**5,15-DiHETE**

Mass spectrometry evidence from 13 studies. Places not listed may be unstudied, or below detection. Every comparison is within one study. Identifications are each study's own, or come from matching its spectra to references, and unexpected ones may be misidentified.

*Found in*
* blood plasma (Homo sapiens)  5 studies
* corpus luteum (Bos taurus)  1 study
* liver (Homo sapiens)  1 study
* bronchoalveolar lavage fluid (Macaca mulatta)  1 study
* left lung (Macaca mulatta)  1 study
* right lung (Macaca mulatta)  1 study
* trachea (Macaca mulatta)  1 study
* adipose tissue (Mus musculus)  1 study
* blood plasma (Mus musculus)  1 study
* blood serum (Mus musculus)  1 study
* adipose tissue (Ovis aries)  1 study

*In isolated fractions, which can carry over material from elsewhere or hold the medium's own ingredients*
* bone marrow-derived macrophages, culture medium (Mus musculus)  1 study